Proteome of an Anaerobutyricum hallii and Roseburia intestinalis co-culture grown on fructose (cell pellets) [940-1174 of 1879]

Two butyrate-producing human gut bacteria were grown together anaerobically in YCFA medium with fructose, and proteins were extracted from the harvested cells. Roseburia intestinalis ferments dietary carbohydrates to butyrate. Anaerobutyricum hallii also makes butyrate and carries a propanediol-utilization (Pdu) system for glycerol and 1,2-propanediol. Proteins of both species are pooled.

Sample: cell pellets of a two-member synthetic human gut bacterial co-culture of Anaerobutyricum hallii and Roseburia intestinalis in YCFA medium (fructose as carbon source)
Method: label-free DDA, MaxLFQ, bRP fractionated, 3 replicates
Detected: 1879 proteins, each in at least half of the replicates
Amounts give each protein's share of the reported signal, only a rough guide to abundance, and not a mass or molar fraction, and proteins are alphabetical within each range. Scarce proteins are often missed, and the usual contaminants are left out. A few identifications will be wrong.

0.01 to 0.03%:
CS3D02G053400.1; CS6D02G000200.1.cds1; CS7B02G148000.1; sodium ion-translocating decarboxylase, beta subunit (EET58156.1) from Marvinbryantia formatexigens; choloylglycine hydrolase family protein (WP_005347230.1); ATP synthase F0 subunit C (WP_005347476.1); septation protein SpoVG (WP_005349461.1) from Anaerobutyricum hallii; cell division ATP-binding protein FtsE (WP_006855193.1) from Roseburia intestinalis; CdaR family transcriptional regulator (WP_006855194.1); P-II family nitrogen regulator (WP_006855224.1) from Roseburia intestinalis; ABC transporter ATP-binding protein (WP_006855354.1) from Roseburia intestinalis; undecaprenyldiphospho-muramoylpentapeptide beta-N-acetylglucosaminyltransferase (WP_006855360.1) from Roseburia intestinalis; bifunctional metallophosphatase/5'-nucleotidase (WP_006855401.1) from Roseburia intestinalis; L,D-transpeptidase family protein (WP_006855512.1) from Roseburia intestinalis; ATP-dependent chaperone ClpB (WP_006855590.1) from Roseburia intestinalis; glutamine--fructose-6-phosphate transaminase (isomerizing) (WP_006855625.1) from Roseburia intestinalis; hypothetical protein (WP_006855637.1) from Roseburia intestinalis; phosphoribosylglycinamide formyltransferase (WP_006855640.1) from Roseburia intestinalis; V-type ATP synthase subunit A (WP_006855664.1) from Roseburia intestinalis; efflux RND transporter periplasmic adaptor subunit (WP_006855683.1) from Roseburia intestinalis; flagellar filament capping protein FliD (WP_006855756.1) from Roseburia intestinalis; imidazole glycerol phosphate synthase subunit HisF (WP_006855758.1) from Roseburia intestinalis; ABC transporter substrate-binding protein (WP_006855774.1) from Roseburia intestinalis; DUF4190 domain-containing protein (WP_006855851.1) from Roseburia intestinalis; glycosyltransferase family 2 protein (WP_006855852.1) from Roseburia intestinalis; hypothetical protein (WP_006855869.1) from Roseburia intestinalis; 4Fe-4S dicluster domain-containing protein (WP_006855925.1) from Roseburia intestinalis; cytidylate kinase-like family protein (WP_006855927.1) from Roseburia intestinalis; ABC transporter ATP-binding protein (WP_006855928.1) from Roseburia intestinalis.
XTP/dITP diphosphatase (WP_006855953.1) from Roseburia intestinalis; WP_006856087.1 from Roseburia intestinalis; ribosome silencing factor (WP_006856091.1); ATP-binding cassette domain-containing protein (WP_006856148.1) from Roseburia intestinalis; carbohydrate ABC transporter permease (WP_006856200.1) from Roseburia intestinalis; AIM24 family protein (WP_006856251.1) from Roseburia intestinalis; cytidylate kinase-like family protein (WP_006856260.1) from Roseburia intestinalis; ATP-dependent metallopeptidase FtsH/Yme1/Tma family protein (WP_006856320.1) from Roseburia intestinalis; methyl-accepting chemotaxis protein (WP_006856376.1) from Roseburia intestinalis; type I 3-dehydroquinate dehydratase (WP_006856431.1) from Roseburia intestinalis; esterase (WP_006856509.1) from Roseburia intestinalis; peptidase T (WP_006856568.1) from Roseburia intestinalis; sugar ABC transporter permease (WP_006856623.1) from Roseburia intestinalis; methyltransferase domain-containing protein (WP_006856641.1) from Roseburia intestinalis; teichoic acid biosynthesis protein (WP_006856668.1) from Roseburia intestinalis; NAD-dependent epimerase/dehydratase family protein (WP_006856679.1) from Roseburia intestinalis; glucose-1-phosphate thymidylyltransferase RfbA (WP_006856690.1) from Roseburia intestinalis; ATP-binding cassette domain-containing protein (WP_006856776.1) from Roseburia intestinalis; TrpB-like pyridoxal phosphate-dependent enzyme (WP_006856828.1) from Roseburia intestinalis; hypothetical protein (WP_006856926.1) from Roseburia intestinalis; FtsX-like permease family protein (WP_006856970.1) from Roseburia intestinalis; hypothetical protein (WP_006856974.1) from Roseburia intestinalis; N-carbamoylputrescine amidase (WP_006857021.1) from Roseburia intestinalis; biosynthetic-type acetolactate synthase large subunit (WP_006857055.1) from Roseburia intestinalis; deoxyribonuclease IV (WP_006857064.1) from Roseburia intestinalis; Na/Pi cotransporter family protein (WP_006857125.1) from Roseburia intestinalis; sulfurtransferase-like selenium metabolism protein YedF (WP_006857212.1) from Roseburia intestinalis; flagellar filament capping protein FliD (WP_006857368.1) from Roseburia intestinalis; beta-glucosidase BglX (WP_006857414.1) from Roseburia intestinalis.
hypothetical protein (WP_006857466.1) from Roseburia intestinalis; chemotaxis protein CheD (WP_006857470.1) from Roseburia intestinalis; hypothetical protein (WP_006857530.1) from Roseburia intestinalis; NINE protein (WP_006857569.1) from Roseburia intestinalis; flagellar brake protein (WP_006857587.1) from Roseburia intestinalis; cell division topological specificity factor MinE (WP_006857669.1); fumarate hydratase (WP_006857727.1) from Roseburia intestinalis; response regulator transcription factor (WP_006857746.1) from Roseburia intestinalis; ParB/RepB/Spo0J family partition protein (WP_006857747.1) from Roseburia intestinalis; hypothetical protein (WP_006857809.1); aminotransferase class I/II-fold pyridoxal phosphate-dependent enzyme (WP_006857824.1) from Roseburia intestinalis; type I methionyl aminopeptidase (WP_006857848.1) from Roseburia intestinalis; class II aldolase/adducin family protein (WP_006857881.1) from Roseburia intestinalis; 50S ribosomal protein L11 methyltransferase (WP_006857927.1) from Roseburia intestinalis; bifunctional phosphoserine phosphatase/homoserine phosphotransferase ThrH (WP_006857936.1) from Roseburia intestinalis; ferrous iron transport protein B (WP_006857960.1) from Roseburia intestinalis; flavin reductase (WP_006858173.1) from Roseburia intestinalis; DUF342 domain-containing protein (WP_006858202.1) from Roseburia intestinalis; 23S rRNA (uracil(1939)-C(5))-methyltransferase RlmD (WP_006858256.1) from Roseburia intestinalis; hypothetical protein (WP_006858268.1) from Roseburia intestinalis; sugar ABC transporter permease (WP_006858279.1) from Roseburia intestinalis; molybdopterin dehydrogenase (WP_006858308.1) from Roseburia intestinalis; pyrimidine-nucleoside phosphorylase (WP_006858349.1) from Roseburia intestinalis; DUF975 family protein (WP_006858395.1) from Roseburia intestinalis; FAD-dependent oxidoreductase (WP_006858489.1) from Roseburia intestinalis; KH domain-containing protein (WP_006858539.1); signal recognition particle protein (WP_006858541.1) from Roseburia intestinalis; S-methyl-5-thioribose-1-phosphate isomerase (WP_006858603.1) from Roseburia intestinalis; RidA family protein (WP_006858625.1) from Roseburia intestinalis.
Dabb family protein (WP_006858809.1) from Roseburia intestinalis; hypothetical protein (WP_006858826.1) from Roseburia intestinalis; 2-isopropylmalate synthase (WP_006858896.1) from Roseburia intestinalis; NAD(P)/FAD-dependent oxidoreductase (WP_006858982.1) from Roseburia intestinalis; alpha-amylase (WP_006858986.1) from Roseburia intestinalis; 4-alpha-glucanotransferase (WP_006858988.1) from Roseburia intestinalis; glutamate synthase subunit beta (WP_006859062.1) from Roseburia intestinalis; helix-turn-helix domain-containing protein (WP_006859069.1) from Roseburia intestinalis; hypothetical protein (WP_006859478.1); serine hydrolase (WP_006859602.1) from Roseburia intestinalis; serine hydrolase (WP_006859603.1) from Roseburia intestinalis; ATP-binding protein (WP_015520465.1) from Roseburia intestinalis; HD domain-containing protein (WP_015520659.1) from Roseburia intestinalis; RpiB/LacA/LacB family sugar-phosphate isomerase (WP_015520692.1) from Roseburia intestinalis; cell division protein SepF (WP_015520749.1) from Roseburia intestinalis; YlbF family regulator (WP_015521301.1) from Roseburia intestinalis; chromosomal replication initiator protein DnaA (WP_015521386.1) from Roseburia intestinalis; amidophosphoribosyltransferase (WP_015521580.1) from Roseburia intestinalis; phosphoketolase family protein (WP_015522202.1) from Roseburia intestinalis; pyrroline-5-carboxylate reductase (WP_015559802.1) from Roseburia intestinalis; DUF1015 domain-containing protein (WP_015560062.1) from Roseburia intestinalis; RNA-binding S4 domain-containing protein (WP_021906150.1); tRNA (uridine(34)/cytosine(34)/5-carboxymethylaminomethyluridine(34)-2'-O)-methyltransferase TrmL (WP_021906323.1); RNA polymerase sigma factor RpoD (WP_021906412.1); N-acetyl-gamma-glutamyl-phosphate reductase (WP_021906723.1); RpiB/LacA/LacB family sugar-phosphate isomerase (WP_021906962.1); sulfate adenylyltransferase subunit CysD (WP_021906974.1) from Anaerobutyricum hallii; phosphoribosylglycinamide formyltransferase (WP_021907099.1); ABC transporter ATP-binding protein (WP_021907172.1).
NADPH-dependent 7-cyano-7-deazaguanine reductase QueF (WP_021907209.1) from Anaerobutyricum hallii; cupin domain-containing protein (WP_021907237.1); ribosome assembly RNA-binding protein YhbY (WP_021907474.1) from Anaerobutyricum hallii; Asp23/Gls24 family envelope stress response protein (WP_021907586.1); 30S ribosome-binding factor RbfA (WP_021907625.1); cell division protein FtsZ (WP_021907988.1); peptide chain release factor 2 (WP_021908113.1); adenine phosphoribosyltransferase (WP_021908175.1) from Anaerobutyricum hallii; (d)CMP kinase (WP_021908178.1); ABC transporter ATP-binding protein (WP_021908236.1); ribosome biogenesis GTPase Der (WP_021908282.1); 6-phosphofructokinase (WP_022111945.1) from Roseburia intestinalis; InlB B-repeat-containing protein (WP_022112403.1) from Roseburia intestinalis; coproporphyrinogen dehydrogenase HemZ (WP_022112608.1) from Roseburia intestinalis; DeoR/GlpR transcriptional regulator (WP_044998456.1) from Roseburia intestinalis; glycosidase (WP_044998499.1) from Roseburia intestinalis; polyphosphate:AMP phosphotransferase (WP_044998504.1) from Roseburia intestinalis; Cys-tRNA(Pro) deacylase (WP_044998769.1) from Roseburia intestinalis; DUF4446 family protein (WP_044999180.1) from Roseburia intestinalis; phosphomethylpyrimidine synthase ThiC (WP_044999448.1) from Roseburia intestinalis; alpha-L-arabinofuranosidase (WP_044999490.1) from Roseburia intestinalis; ATP-dependent metallopeptidase FtsH/Yme1/Tma family protein (WP_055193790.1) from Roseburia intestinalis; transcription antitermination factor NusB (WP_082241366.1) from Roseburia intestinalis; bifunctional glutamate N-acetyltransferase/amino-acid acetyltransferase ArgJ (WP_082241381.1) from Roseburia intestinalis; stage 0 sporulation family protein (WP_096238849.1) from Anaerobutyricum hallii; formate--tetrahydrofolate ligase (WP_096238867.1); sn-glycerol-1-phosphate dehydrogenase (WP_096238927.1); nitroreductase family protein (WP_096238969.1) from Anaerobutyricum hallii; precorrin-4 C(11)-methyltransferase (WP_096238977.1) from Anaerobutyricum hallii.
Asp-tRNA(Asn)/Glu-tRNA(Gln) amidotransferase subunit GatB (WP_096239006.1) from Anaerobutyricum hallii; dTDP-glucose 4,6-dehydratase (WP_096239042.1); pantoate--beta-alanine ligase (WP_096239077.1) from Anaerobutyricum hallii; FAD-dependent oxidoreductase (WP_096239218.1); shikimate dehydrogenase (WP_096239219.1); hydrogenase expression/formation protein HypE (WP_096239263.1) from Anaerobutyricum hallii; methionyl-tRNA formyltransferase (WP_096239284.1) from Anaerobutyricum hallii; L,D-transpeptidase family protein (WP_096239349.1) from Anaerobutyricum hallii; homoaconitate hydratase family protein (WP_096239399.1) from Anaerobutyricum hallii; hypothetical protein (WP_096239411.1); DUF4366 domain-containing protein (WP_096239413.1) from Anaerobutyricum hallii; redox-sensing transcriptional repressor Rex (WP_096239437.1) from Anaerobutyricum hallii; ACP S-malonyltransferase (WP_096239445.1); molybdopterin-dependent oxidoreductase (WP_096239503.1) from Anaerobutyricum hallii; class I mannose-6-phosphate isomerase (WP_096239532.1); peptide-binding protein (WP_096239551.1); indolepyruvate ferredoxin oxidoreductase subunit alpha (WP_096239576.1) from Anaerobutyricum hallii; phenylacetate--CoA ligase (WP_096239578.1) from Anaerobutyricum hallii; translation initiation factor IF-2 (WP_096239614.1) from Anaerobutyricum hallii; DAK2 domain-containing protein (WP_096239737.1) from Anaerobutyricum hallii; HAD family hydrolase (WP_096239995.1) from Anaerobutyricum hallii; bifunctional methylenetetrahydrofolate dehydrogenase/methenyltetrahydrofolate cyclohydrolase FolD (WP_096240241.1) from Anaerobutyricum hallii; molecular chaperone DnaJ (WP_096240406.1) from Anaerobutyricum hallii; amidohydrolase (WP_096240543.1) from Anaerobutyricum hallii; MBL fold metallo-hydrolase (WP_096240840.1); RNA-binding transcriptional accessory protein (WP_096240874.1) from Anaerobutyricum hallii; GatB/YqeY domain-containing protein (WP_096240931.1) from Anaerobutyricum hallii; thioredoxin-disulfide reductase (WP_096241100.1); preprotein translocase subunit SecY (WP_096241124.1).
galactose mutarotase (WP_096241168.1) from Anaerobutyricum hallii; galactoside ABC transporter permease (WP_096241172.1) from Anaerobutyricum hallii; sugar ABC transporter ATP-binding protein (WP_096241173.1) from Anaerobutyricum hallii; oligopeptide transporter, OPT family (WP_096241187.1) from Anaerobutyricum hallii; nicotinate phosphoribosyltransferase (WP_096241310.1) from Anaerobutyricum hallii; ATP-grasp domain-containing protein (WP_096241328.1); 6-phosphofructokinase (WP_096241435.1); YidC/Oxa1 family membrane protein insertase (WP_096241507.1) from Anaerobutyricum hallii; recombinase RecA (WP_096241555.1) from Anaerobutyricum hallii; threonine ammonia-lyase (WP_096241569.1) from Anaerobutyricum hallii; transcription antitermination factor NusB (WP_096241570.1); flagellar biosynthesis protein (WP_118597041.1) from Roseburia intestinalis; glycosyl transferase (WP_134523055.1) from Roseburia intestinalis; glycoside hydrolase family 65 protein (WP_134523139.1) from Roseburia intestinalis; ABC transporter permease subunit (WP_134523228.1) from Roseburia intestinalis; DegV family protein (WP_134523325.1) from Roseburia intestinalis; ABC transporter substrate-binding protein (WP_134523385.1) from Roseburia intestinalis; insulinase family protein (WP_134523391.1) from Roseburia intestinalis; ribonuclease HII (WP_134523401.1) from Roseburia intestinalis; HAD family hydrolase (WP_134523450.1) from Roseburia intestinalis; extracellular solute-binding protein (WP_134523464.1) from Roseburia intestinalis.

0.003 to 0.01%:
hypothetical protein (WP_006855666.1) from Roseburia intestinalis; imidazole glycerol phosphate synthase subunit HisH (WP_006855759.1) from Roseburia intestinalis; beta-glucuronidase (WP_006855771.1) from Roseburia intestinalis; sugar kinase (WP_006855826.1) from Roseburia intestinalis; hypothetical protein (WP_006855912.1) from Roseburia intestinalis; glycosyltransferase family 2 protein (WP_006855913.1) from Roseburia intestinalis; hypothetical protein (WP_006855922.1) from Roseburia intestinalis; citrate/2-methylcitrate synthase (WP_006856143.1) from Roseburia intestinalis; hypothetical protein (WP_006856409.1) from Roseburia intestinalis; polysaccharide pyruvyl transferase family protein (WP_006856661.1); glycosidase (WP_006856800.1) from Roseburia intestinalis; beta-galactosidase (WP_006857675.1) from Roseburia intestinalis; hypothetical protein (WP_006857847.1) from Roseburia intestinalis; hypothetical protein (WP_006858028.1) from Roseburia intestinalis; DNA helicase PcrA (WP_006858258.1) from Roseburia intestinalis; hypothetical protein (WP_006858322.1) from Roseburia intestinalis; AAA family ATPase (WP_006858597.1) from Roseburia intestinalis; winged helix-turn-helix transcriptional regulator (WP_006858778.1) from Roseburia intestinalis; ABC transporter ATP-binding protein (WP_006858831.1) from Roseburia intestinalis; RNA degradosome polyphosphate kinase (WP_006858921.1) from Roseburia intestinalis; ABC transporter ATP-binding protein (WP_006859077.1) from Roseburia intestinalis; EMAP domain (WP_015559630.1) from Roseburia intestinalis; bifunctional phosphopantothenoylcysteine decarboxylase/phosphopantothenate--cysteine ligase CoaBC (WP_015559741.1) from Roseburia intestinalis; DEAD/DEAH box helicase (WP_015561551.1) from Roseburia intestinalis; porphobilinogen synthase (WP_021906210.1); tyrosine--tRNA ligase (WP_021906997.1) from Anaerobutyricum hallii; S-ribosylhomocysteine lyase (WP_021907531.1) from Anaerobutyricum hallii; DUF1846 domain-containing protein (WP_044998484.1) from Roseburia intestinalis.
glycosyltransferase (WP_044998864.1) from Roseburia intestinalis; mannonate dehydratase (WP_044998880.1) from Roseburia intestinalis; Fe-S-containing hydro-lyase (WP_044999171.1) from Roseburia intestinalis; 1-deoxy-D-xylulose-5-phosphate reductoisomerase (WP_055193106.1) from Roseburia intestinalis; DNA polymerase III subunit beta (WP_096238841.1) from Anaerobutyricum hallii; ABC transporter substrate-binding protein (WP_096239118.1) from Anaerobutyricum hallii; 3-isopropylmalate dehydratase large subunit (WP_096239400.1) from Anaerobutyricum hallii; xanthine phosphoribosyltransferase (WP_096239505.1) from Eubacteriaceae bacterium; alanine:cation symporter family protein (WP_096239721.1) from Anaerobutyricum hallii; ATP-dependent chaperone ClpB (WP_096240334.1); biotin/lipoyl-binding protein (WP_096240716.1) from Anaerobutyricum hallii; CCA tRNA nucleotidyltransferase (WP_096241431.1).